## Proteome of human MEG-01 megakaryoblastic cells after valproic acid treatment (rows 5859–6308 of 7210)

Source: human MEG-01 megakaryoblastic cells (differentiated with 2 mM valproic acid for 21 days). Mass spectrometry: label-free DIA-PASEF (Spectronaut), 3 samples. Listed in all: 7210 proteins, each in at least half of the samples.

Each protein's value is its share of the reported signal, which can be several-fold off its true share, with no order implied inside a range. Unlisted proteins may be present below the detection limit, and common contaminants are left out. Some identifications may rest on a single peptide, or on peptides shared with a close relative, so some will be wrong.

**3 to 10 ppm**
- AAR2 (Protein AAR2 homolog)
- ABCB11 (Bile salt export pump)
- ACOX3 (Peroxisomal acyl-coenzyme A oxidase 3)
- ADGRE2 (Adhesion G protein-coupled receptor E2)
- ADI1 (Acireductone dioxygenase)
- ADNP2 (Activity-dependent neuroprotector homeobox protein 2)
- ADRA2A (Alpha-2A adrenergic receptor)
- AGAP3 (Arf-GAP with GTPase, ANK repeat and PH domain-containing protein 3)
- AIF1L (Allograft inflammatory factor 1-like)
- AKAP11 (A-kinase anchor protein 11)
- ALKBH7 (Alpha-ketoglutarate-dependent dioxygenase alkB homolog 7, mitochondrial)
- ALS2 (Alsin)
- AMACR (Alpha-methylacyl-CoA racemase)
- AMPD3 (AMP deaminase 3)
- ANAPC10 (Anaphase-promoting complex subunit 10)
- ANGEL1 (Protein angel homolog 1)
- APTX (Aprataxin)
- AREL1 (Apoptosis-resistant E3 ubiquitin protein ligase 1)
- ARHGAP30 (Rho GTPase-activating protein 30)
- ARK2N (Protein ARK2N)
- ARL13B (ADP-ribosylation factor-like protein 13B)
- ARMC9 (LisH domain-containing protein ARMC9)
- ARNT (Aryl hydrocarbon receptor nuclear translocator)
- ART4 (Ecto-ADP-ribosyltransferase 4)
- ASAP2 (Arf-GAP with SH3 domain, ANK repeat and PH domain-containing protein 2)
- ASB7 (Ankyrin repeat and SOCS box protein 7)
- ASNS (Asparagine synthetase [glutamine-hydrolyzing])
- ATG13 (Autophagy-related protein 13)
- ATP11A (Phospholipid-transporting ATPase IH)
- ATP8A2 (Phospholipid-transporting ATPase IB)
- ATXN3 (Ataxin-3)
- AURKA (Aurora kinase A)
- B3GALT6 (Beta-1,3-galactosyltransferase 6)
- B4GALT1 (Beta-1,4-galactosyltransferase 1)
- BAK1 (Bcl-2 homologous antagonist/killer)
- BBS12 (Chaperonin-containing T-complex member BBS12)
- BRD7 (Bromodomain-containing protein 7)
- BRPF1 (Peregrin)
- BUD23 (18S rRNA (guanine-N(7))-methyltransferase)
- C17orf75 (Protein Njmu-R1)
- C19orf25 (UPF0449 protein C19orf25)
- C19orf53 (Leydig cell tumor 10 kDa protein homolog)
- C1GALT1 (Glycoprotein-N-acetylgalactosamine 3-beta-galactosyltransferase 1)
- C1orf50 (Uncharacterized protein C1orf50)
- C2CD2 (C2 domain-containing protein 2)
- C9orf72 (Guanine nucleotide exchange factor C9orf72)
- CAAP1 (Caspase activity and apoptosis inhibitor 1)
- CACTIN (Splicing factor Cactin)
- CANT1 (Soluble calcium-activated nucleotidase 1)
- CARMIL1 (F-actin-uncapping protein LRRC16A)
- CASP9 (Caspase-9)
- CBR4 (3-oxoacyl-[acyl-carrier-protein] reductase)
- CBX2 (Chromobox protein homolog 2)
- CCDC97 (Coiled-coil domain-containing protein 97)
- CD36 (Platelet glycoprotein 4)
- CDH5 (Cadherin-5)
- CDK18 (Cyclin-dependent kinase 18)
- CDKAL1 (Threonylcarbamoyladenosine tRNA methylthiotransferase)
- CENATAC (Centrosomal AT-AC splicing factor)
- CEP152 (Centrosomal protein of 152 kDa)
- CEP41 (Centrosomal protein of 41 kDa)
- CEP76 (Centrosomal protein of 76 kDa)
- CEP85 (Centrosomal protein of 85 kDa)
- CHAF1B (Chromatin assembly factor 1 subunit B)
- CHTF18 (Chromosome transmission fidelity protein 18 homolog)
- CIR1 (Corepressor interacting with RBPJ 1)
- CIZ1 (Cip1-interacting zinc finger protein)
- CLEC10A (C-type lectin domain family 10 member A)
- CLYBL (Citramalyl-CoA lyase, mitochondrial)
- COA5 (Cytochrome c oxidase assembly factor 5)
- COG1 (Conserved oligomeric Golgi complex subunit 1)
- COL6A1 (Collagen alpha-1(VI) chain)
- COMMD5 (COMM domain-containing protein 5)
- COPZ2 (Coatomer subunit zeta-2)
- COQ10B (Coenzyme Q-binding protein COQ10 homolog B, mitochondrial)
- CRADD (Death domain-containing protein CRADD)
- CRELD2 (Protein disulfide isomerase CRELD2)
- CTDNEP1 (CTD nuclear envelope phosphatase 1)
- CTSF (Cathepsin F)
- CUEDC2 (CUE domain-containing protein 2)
- CUL9 (Cullin-9)
- D2HGDH (D-2-hydroxyglutarate dehydrogenase, mitochondrial)
- DDHD1 (Phospholipase DDHD1)
- DDO (D-aspartate oxidase)
- DHRS4 (Dehydrogenase/reductase SDR family member 4)
- DHRSX (Polyprenol dehydrogenase)
- DNAJB9 (DnaJ homolog subfamily B member 9)
- DNAJC4 (DnaJ homolog subfamily C member 4)
- DNMT3A (DNA (cytosine-5)-methyltransferase 3A)
- DOCK8 (Dedicator of cytokinesis protein 8)
- DPH5 (Diphthine methyl ester synthase)
- DUS1L (tRNA-dihydrouridine(16/17) synthase [NAD(P)(+)]-like)
- E2F4 (Transcription factor E2F4)
- ECHDC3 (Enoyl-CoA hydratase domain-containing protein 3, mitochondrial)
- ECM1 (Extracellular matrix protein 1)
- EEF1AKMT4-ECE2 (EEF1AKMT4-ECE2 readthrough transcript protein)
- EFCAB14 (EF-hand calcium-binding domain-containing protein 14)
- EFNB1 (Ephrin-B1)
- EHBP1 (EH domain-binding protein 1)
- EHMT2 (Histone-lysine N-methyltransferase EHMT2)
- EIF4ENIF1 (Eukaryotic translation initiation factor 4E transporter)
- ELP4 (Elongator complex protein 4)
- EMB (Embigin)
- EMSY (BRCA2-interacting transcriptional repressor EMSY)
- ENPP5 (Ectonucleotide pyrophosphatase/phosphodiesterase family member 5)
- EOLA1/EOLA2 (Protein EOLA1)
- EPN2 (Epsin-2)
- ERCC5 (DNA excision repair protein ERCC-5)
- ERICH1 (Glutamate-rich protein 1)
- EVI5L (EVI5-like protein)
- F2R (Proteinase-activated receptor 1)
- FAM118A (Protein FAM118A)
- FANCD2 (Fanconi anemia group D2 protein)
- FANCI (Fanconi anemia group I protein)
- FAS (Tumor necrosis factor receptor superfamily member 6)
- FCN2 (Ficolin-2)
- FERRY3 (Ferry endosomal RAB5 effector complex subunit 3)
- FES (Tyrosine-protein kinase Fes/Fps)
- FGF23 (Fibroblast growth factor 23)
- FGFR1 (Fibroblast growth factor receptor 1)
- FHIP2A (FHF complex subunit HOOK interacting protein 2A)
- FMC1 (Protein FMC1 homolog)
- FNBP1 (Formin-binding protein 1)
- FOXP1 (Forkhead box protein P1)
- FPGS (Folylpolyglutamate synthase, mitochondrial)
- FPGT (Fucose-1-phosphate guanylyltransferase)
- GALNT6 (Polypeptide N-acetylgalactosaminyltransferase 6)
- GATA2 (Endothelial transcription factor GATA-2)
- GEMIN8 (Gem-associated protein 8)
- GFER (FAD-linked sulfhydryl oxidase ALR)
- GGT1 (Glutathione hydrolase 1 proenzyme)
- GID4 (Glucose-induced degradation protein 4 homolog)
- GNPTG (N-acetylglucosamine-1-phosphotransferase subunit gamma)
- GOLGA5 (Golgin subfamily A member 5)
- GPATCH1 (G patch domain-containing protein 1)
- GPATCH4 (G patch domain-containing protein 4)
- GPSM1 (G-protein-signaling modulator 1)
- HDAC4 (Histone deacetylase 4)
- HELZ2 (3'-5' exoribonuclease HELZ2)
- HEMK2 (Methyltransferase HEMK2)
- HERPUD1 (Homocysteine-responsive endoplasmic reticulum-resident ubiquitin-like domain member 1 protein)
- HIGD1A (HIG1 domain family member 1A, mitochondrial)
- HIVEP2 (Transcription factor HIVEP2)
- HLA-DMB (HLA class II histocompatibility antigen, DM beta chain)
- HLA-F (HLA class I histocompatibility antigen, alpha chain F)
- HMGCR (3-hydroxy-3-methylglutaryl-coenzyme A reductase)
- HMGCS1 (Hydroxymethylglutaryl-CoA synthase, cytoplasmic)
- HMOX1 (Heme oxygenase 1)
- HNRNPA1L2 (Heterogeneous nuclear ribonucleoprotein A1-like 2)
- HOOK2 (Protein Hook homolog 2)
- HSP90AA5P (Putative heat shock protein HSP 90-alpha A5)
- ICAM4 (Intercellular adhesion molecule 4)
- IFNGR1 (Interferon gamma receptor 1)
- IGHMBP2 (DNA-binding protein SMUBP-2)
- IGHV3-15 (Immunoglobulin heavy variable 3-15)
- IGHV4-38-2 (Immunoglobulin heavy variable 4-38-2)
- IGKV3D-15 (Immunoglobulin kappa variable 3D-15)
- IL16 (Pro-interleukin-16)
- INO80E (INO80 complex subunit E)
- IRAG2 (Inositol 1,4,5-triphosphate receptor associated 2)
- IRF2 (Interferon regulatory factor 2)
- IRF5 (Interferon regulatory factor 5)
- ITCH (E3 ubiquitin-protein ligase Itchy homolog)
- ITFG2 (KICSTOR complex protein ITFG2)
- ITGAL (Integrin alpha-L)
- ITM2B (Integral membrane protein 2B)
- IVNS1ABP (Influenza virus NS1A-binding protein)
- JAK3 (Tyrosine-protein kinase JAK3)
- JMJD7 (Bifunctional peptidase and (3S)-lysyl hydroxylase JMJD7)
- JUNB (Transcription factor JunB)
- KATNA1 (Katanin p60 ATPase-containing subunit A1)
- KAZN (Kazrin)
- KCTD10 (BTB/POZ domain-containing adapter for CUL3-mediated RhoA degradation protein 3)
- KCTD21 (BTB/POZ domain-containing protein KCTD21)
- KCTD5 (BTB/POZ domain-containing protein KCTD5)
- KDM1B (Lysine-specific histone demethylase 2)
- KDM3A (Lysine-specific demethylase 3A)
- KDR (Vascular endothelial growth factor receptor 2)
- KIAA0319L (Dyslexia-associated protein KIAA0319-like protein)
- KLC2 (Kinesin light chain 2)
- KLHL11 (Kelch-like protein 11)
- KMT2B (Histone-lysine N-methyltransferase 2B)
- KNTC1 (Kinetochore-associated protein 1)
- LENG1 (Leukocyte receptor cluster member 1)
- LEPROTL1 (Leptin receptor overlapping transcript-like 1)
- LIPT1 (Lipoyl amidotransferase LIPT1, mitochondrial)
- LLPH (Protein LLP homolog)
- LMO2 (Rhombotin-2)
- LMO7 (LIM domain only protein 7)
- LMTK2 (Serine/threonine-protein kinase LMTK2)
- LONRF2 (LON peptidase N-terminal domain and RING finger protein 2)
- LPGAT1 (Acyl-CoA:lysophosphatidylglycerol acyltransferase 1)
- LPIN2 (Phosphatidate phosphatase LPIN2)
- LRCH3 (DISP complex protein LRCH3)
- LRFN1 (Leucine-rich repeat and fibronectin type III domain-containing protein 1)
- LYVE1 (Lymphatic vessel endothelial hyaluronic acid receptor 1)
- LZTR1 (Leucine-zipper-like transcriptional regulator 1)
- MAD2L1BP (MAD2L1-binding protein)
- MAF1 (Repressor of RNA polymerase III transcription MAF1 homolog)
- MAFF (Transcription factor MafF)
- MAGEB4 (Melanoma-associated antigen B4)
- MAGEC1 (Melanoma-associated antigen C1)
- MAN2B2 (Epididymis-specific alpha-mannosidase)
- MAP4K5 (Mitogen-activated protein kinase kinase kinase kinase 5)
- MAPRE3 (Microtubule-associated protein RP/EB family member 3)
- MAU2 (MAU2 chromatid cohesion factor homolog)
- MCAM (Cell surface glycoprotein MUC18)
- MCC (Colorectal mutant cancer protein)
- MCUB (Calcium uniporter regulatory subunit MCUb, mitochondrial)
- MED13 (Mediator of RNA polymerase II transcription subunit 13)
- MED19 (Mediator of RNA polymerase II transcription subunit 19)
- MED6 (Mediator of RNA polymerase II transcription subunit 6)
- MEGF8 (Multiple epidermal growth factor-like domains protein 8)
- MEST (Mesoderm-specific transcript homolog protein)
- MEX3B (RNA-binding protein MEX3B)
- MGAT4B (Alpha-1,3-mannosyl-glycoprotein 4-beta-N-acetylglucosaminyltransferase B)
- MLLT3 (Protein AF-9)
- MOCS3 (Adenylyltransferase and sulfurtransferase MOCS3)
- MPHOSPH8 (M-phase phosphoprotein 8)
- MRS2 (Magnesium transporter MRS2 homolog, mitochondrial)
- MT1F (Metallothionein-1F)
- MTG1 (Mitochondrial ribosome-associated GTPase 1)
- MTHFR (Methylenetetrahydrofolate reductase (NADPH))
- MTSS2 (Protein MTSS 2)
- MTTP (Microsomal triglyceride transfer protein large subunit)
- MXRA7 (Matrix-remodeling-associated protein 7)
- MYD88 (Myeloid differentiation primary response protein MyD88)
- MYO19 (Unconventional myosin-XIX)
- MYO9A (Unconventional myosin-IXa)
- MYOD1 (Myoblast determination protein 1)
- NAB2 (NGFI-A-binding protein 2)
- NAF1 (H/ACA ribonucleoprotein complex non-core subunit NAF1)
- NAPB (Beta-soluble NSF attachment protein)
- NAV1 (Neuron navigator 1)
- NBEAL1 (Neurobeachin-like protein 1)
- NCOR2 (Nuclear receptor corepressor 2)
- NEK1 (Serine/threonine-protein kinase Nek1)
- NELFE (Negative elongation factor E)
- NEU3 (Sialidase-3)
- NF2 (Merlin)
- NFATC3 (Nuclear factor of activated T-cells, cytoplasmic 3)
- NFRKB (Nuclear factor related to kappa-B-binding protein)
- NHERF2 (Na(+)/H(+) exchange regulatory cofactor NHE-RF2)
- NIPA2 (Magnesium transporter NIPA2)
- NLRP2 (NACHT, LRR and PYD domains-containing protein 2)
- NOA1 (Nitric oxide-associated protein 1)
- NOCT (Nocturnin)
- NOMO1 (BOS complex subunit NOMO1)
- NPRL3 (GATOR1 complex protein NPRL3)
- NR3C1 (Glucocorticoid receptor)
- NSMCE3 (Non-structural maintenance of chromosomes element 3 homolog)
- NUDT18 (8-oxo-dGDP phosphatase NUDT18)
- NUP42 (Nucleoporin NUP42)
- NUSAP1 (Nucleolar and spindle-associated protein 1)
- NXN (Nucleoredoxin)
- OAS1 (2'-5'-oligoadenylate synthase 1)
- OLAH (S-acyl fatty acid synthase thioesterase, medium chain)
- OSBPL2 (Oxysterol-binding protein-related protein 2)
- OSMR (Oncostatin-M-specific receptor subunit beta)
- PADI4 (Protein-arginine deiminase type-4)
- PAN2 (PAN2-PAN3 deadenylation complex catalytic subunit PAN2)
- PARP2 (Poly [ADP-ribose] polymerase 2)
- PARP4 (Protein mono-ADP-ribosyltransferase PARP4)
- PATL1 (Protein PAT1 homolog 1)
- PCGF6 (Polycomb group RING finger protein 6)
- PDE6B (Rod cGMP-specific 3',5'-cyclic phosphodiesterase subunit beta)
- PDZD7 (PDZ domain-containing protein 7)
- PDZK1IP1 (PDZK1-interacting protein 1)
- PEAK1 (Inactive tyrosine-protein kinase PEAK1)
- PEX12 (Peroxisome assembly protein 12)
- PEX13 (Peroxisomal membrane protein PEX13)
- PEX6 (Peroxisomal ATPase PEX6)
- PHKA1 (Phosphorylase b kinase regulatory subunit alpha, skeletal muscle isoform)
- PIGB (GPI alpha-1,2-mannosyltransferase 3)
- PIK3C2A (Phosphatidylinositol 4-phosphate 3-kinase C2 domain-containing subunit alpha)
- PIK3C2G (Phosphatidylinositol 3-kinase C2 domain-containing subunit gamma)
- PIK3CG (Phosphatidylinositol 4,5-bisphosphate 3-kinase catalytic subunit gamma isoform)
- PITPNM2 (Membrane-associated phosphatidylinositol transfer protein 2)
- PLEKHA1 (Pleckstrin homology domain-containing family A member 1)
- PLEKHM2 (Pleckstrin homology domain-containing family M member 2)
- PLXNA4 (Plexin-A4)
- PNISR (Arginine/serine-rich protein PNISR)
- POF1B (Protein POF1B)
- POLA2 (DNA polymerase alpha subunit B)
- POLR3D (DNA-directed RNA polymerase III subunit RPC4)
- POMT1 (Protein O-mannosyl-transferase 1)
- PPP4R2 (Serine/threonine-protein phosphatase 4 regulatory subunit 2)
- PPP4R3A (Serine/threonine-protein phosphatase 4 regulatory subunit 3A)
- PPT2 (Lysosomal thioesterase PPT2)
- PRKCE (Protein kinase C epsilon type)
- PRKD3 (Serine/threonine-protein kinase D3)
- PRMT3 (Protein arginine N-methyltransferase 3)
- PRPF18 (Pre-mRNA-splicing factor 18)
- PTCD1 (Pentatricopeptide repeat-containing protein 1, mitochondrial)
- PUS10 (tRNA pseudouridine synthase Pus10)
- PUS3 (tRNA pseudouridine(38/39) synthase)
- PUSL1 (tRNA pseudouridine synthase-like 1)
- RAB33B (Ras-related protein Rab-33B)
- RAB39B (Ras-related protein Rab-39B)
- RAP1GAP2 (Rap1 GTPase-activating protein 2)
- RASAL2 (Ras GTPase-activating protein nGAP)
- RBM45 (RNA-binding protein 45)
- RECQL4 (ATP-dependent DNA helicase Q4)
- REL (Proto-oncogene c-Rel)
- REPIN1 (DNA-binding protein REPIN1)
- RFX5 (DNA-binding protein RFX5)
- RGS14 (Regulator of G-protein signaling 14)
- RGS6 (Regulator of G-protein signaling 6)
- RHPN2 (Rhophilin-2)
- RILP (Rab-interacting lysosomal protein)
- RIOX1 (Ribosomal oxygenase 1)
- RIPOR1 (Rho family-interacting cell polarization regulator 1)
- RNASEH1 (Ribonuclease H1)
- RNASEH2B (Ribonuclease H2 subunit B)
- RNF25 (E3 ubiquitin-protein ligase RNF25)
- RNF31 (E3 ubiquitin-protein ligase RNF31)
- RNF41 (E3 ubiquitin-protein ligase NRDP1)
- ROGDI (Protein rogdi homolog)
- RPP21 (Ribonuclease P protein subunit p21)
- RXRA (Retinoic acid receptor RXR-alpha)
- RXRB (Retinoic acid receptor RXR-beta)
- S100A1 (Protein S100-A1)
- S100A14 (Protein S100-A14)
- S1PR1 (Sphingosine 1-phosphate receptor 1)
- SAAL1 (Protein SAAL1)
- SAMD9L (Sterile alpha motif domain-containing protein 9-like)
- SASH1 (SAM and SH3 domain-containing protein 1)
- SCARB1 (Scavenger receptor class B member 1)
- SCRN3 (Secernin-3)
- SDHAF2 (Succinate dehydrogenase assembly factor 2, mitochondrial)
- SDHC (Succinate dehydrogenase cytochrome b560 subunit, mitochondrial)
- SENP1 (Sentrin-specific protease 1)
- SENP2 (Sentrin-specific protease 2)
- SENP7 (Sentrin-specific protease 7)
- SERPINE2 (Glia-derived nexin)
- SETD1A (Histone-lysine N-methyltransferase SETD1A)
- SETD2 (Histone-lysine N-methyltransferase SETD2)
- SH3PXD2A (SH3 and PX domain-containing protein 2A)
- SIGLEC5 (Sialic acid-binding Ig-like lectin 5)
- SIN3B (Paired amphipathic helix protein Sin3b)
- SLC12A7 (Solute carrier family 12 member 7)
- SLC1A4 (Neutral amino acid transporter A)
- SLC25A29 (Mitochondrial basic amino acids transporter)
- SLC25A35 (Solute carrier family 25 member 35)
- SLC27A1 (Long-chain fatty acid transport protein 1)
- SLC30A6 (Zinc transporter 6)
- SLC35F2 (Solute carrier family 35 member F2)
- SLC39A10 (Zinc transporter ZIP10)
- SLC6A6 (Sodium- and chloride-dependent taurine transporter)
- SLC7A6 (Y+L amino acid transporter 2)
- SLC9A9 (Sodium/hydrogen exchanger 9)
- SMAD3 (Mothers against decapentaplegic homolog 3)
- SMARCAD1 (SWI/SNF-related matrix-associated actin-dependent regulator of chromatin subfamily A containing DEAD/H box 1)
- SMC5 (Structural maintenance of chromosomes protein 5)
- SMIM20 (Small integral membrane protein 20)
- SNTB1 (Beta-1-syntrophin)
- SNX17 (Sorting nexin-17)
- SNX33 (Sorting nexin-33)
- SOS2 (Son of sevenless homolog 2)
- SP110 (Sp110 nuclear body protein)
- SPATS2L (SPATS2-like protein)
- SPC25 (Kinetochore protein Spc25)
- SPG11 (Spatacsin)
- SPHK2 (Sphingosine kinase 2)
- SPIN4 (Spindlin-4)
- SPRY1 (Protein sprouty homolog 1)
- SPTBN2 (Spectrin beta chain, non-erythrocytic 2)
- STK17B (Serine/threonine-protein kinase 17B)
- STX6 (Syntaxin-6)
- SUDS3 (Sin3 histone deacetylase corepressor complex component SDS3)
- SUPT4H1 (Transcription elongation factor SPT4)
- SYF2 (Pre-mRNA-splicing factor SYF2)
- TAF3 (Transcription initiation factor TFIID subunit 3)
- TAF4 (Transcription initiation factor TFIID subunit 4)
- TAF8 (Transcription initiation factor TFIID subunit 8)
- TAOK2 (Serine/threonine-protein kinase TAO2)
- TASOR (Protein TASOR)
- TBC1D31 (TBC1 domain family member 31)
- TCF25 (Ribosome quality control complex subunit TCF25)
- TDP1 (Tyrosyl-DNA phosphodiesterase 1)
- TESK2 (Dual specificity testis-specific protein kinase 2)
- TFPT (TCF3 fusion partner)
- THTPA (Thiamine-triphosphatase)
- THUMPD2 (U6 snRNA (guanine-N(2))-methyltransferase THUMPD2)
- TIGAR (Fructose-2,6-bisphosphatase TIGAR)
- TM2D3 (TM2 domain-containing protein 3)
- TMEM108 (Transmembrane protein 108)
- TMEM115 (Transmembrane protein 115)
- TMEM179B (Transmembrane protein 179B)
- TMEM256 (Transmembrane protein 256)
- TMEM59 (Transmembrane protein 59)
- TMEM87B (Transmembrane protein 87B)
- TMPPE (Transmembrane protein with metallophosphoesterase domain)
- TMTC3 (Protein O-mannosyl-transferase TMTC3)
- TMX4 (Thioredoxin-related transmembrane protein 4)
- TNFRSF8 (Tumor necrosis factor receptor superfamily member 8)
- TNIP1 (TNFAIP3-interacting protein 1)
- TONSL (Tonsoku-like protein)
- TP53BP2 (Apoptosis-stimulating of p53 protein 2)
- TPD52L1 (Tumor protein D53)
- TRIM32 (E3 ubiquitin-protein ligase TRIM32)
- TRPM4 (Transient receptor potential cation channel subfamily M member 4)
- TRPT1 (tRNA 2'-phosphotransferase 1)
- TSC22D2 (TSC22 domain family protein 2)
- TSPAN15 (Tetraspanin-15)
- TSPAN9 (Tetraspanin-9)
- TTC17 (Tetratricopeptide repeat protein 17)
- TTF2 (Transcription termination factor 2)
- TTI1 (TELO2-interacting protein 1 homolog)
- TWNK (Twinkle mtDNA helicase)
- TXLNB (Beta-taxilin)
- TXNDC15 (Thioredoxin domain-containing protein 15)
- UBE2J2 (Ubiquitin-conjugating enzyme E2 J2)
- UBE3B (Ubiquitin-protein ligase E3B)
- UCKL1 (Uridine-cytidine kinase-like 1)
- UGGT2 (UDP-glucose:glycoprotein glucosyltransferase 2)
- UIMC1 (BRCA1-A complex subunit RAP80)
- ULK3 (Serine/threonine-protein kinase ULK3)
- UPRT (Uracil phosphoribosyltransferase homolog)
- URB2 (Unhealthy ribosome biogenesis protein 2 homolog)
- USF2 (Upstream stimulatory factor 2)
- USP12 (Ubiquitin carboxyl-terminal hydrolase 12)
- USP33 (Ubiquitin carboxyl-terminal hydrolase 33)
- USP9Y (Ubiquitin carboxyl-terminal hydrolase 9Y)
- UTRN (Utrophin)
- VANGL1 (Vang-like protein 1)
- VMA12 (Vacuolar ATPase assembly protein VMA12)
- VRK2 (Serine/threonine-protein kinase VRK2)
- WASL (Actin nucleation-promoting factor WASL)
- WDR45 (WD repeat domain phosphoinositide-interacting protein 4)
- WDR45B (WD repeat domain phosphoinositide-interacting protein 3)
- WWP1 (NEDD4-like E3 ubiquitin-protein ligase WWP1)
- XPC (DNA repair protein complementing XP-C cells)
- YEATS4 (YEATS domain-containing protein 4)
- YY2 (Transcription factor YY2)
- ZBTB21 (Zinc finger and BTB domain-containing protein 21)
- ZBTB40 (Zinc finger and BTB domain-containing protein 40)
- ZCRB1 (Zinc finger CCHC-type and RNA-binding motif-containing protein 1)
- ZDHHC3 (Palmitoyltransferase ZDHHC3)
- ZFP36L1 (mRNA decay activator protein ZFP36L1)
- ZFYVE1 (Zinc finger FYVE domain-containing protein 1)
- ZNF316 (Zinc finger protein 316)
- ZNF365 (Protein ZNF365)
- ZNF521 (Zinc finger protein 521)
- ZNF766/ZNF347 (Zinc finger protein 766)
- ZNF768 (Zinc finger protein 768)
- ZNF845 (Zinc finger protein 845)
- ZSCAN22 (Zinc finger and SCAN domain-containing protein 22)
- ZWILCH (Protein zwilch homolog)
- ZYG11B (Protein zyg-11 homolog B)